# cd2ap CD2-associated protein, Xenopus tropicalis

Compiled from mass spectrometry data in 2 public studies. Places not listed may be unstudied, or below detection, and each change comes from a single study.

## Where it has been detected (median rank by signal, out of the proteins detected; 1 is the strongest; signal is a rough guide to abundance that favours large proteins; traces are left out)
* stratum corneum [#83 of 290 (1 study)]
* toe tip [#1300 of 2300 (1 study)]
* back skin [#1300 of 2100 (1 study)]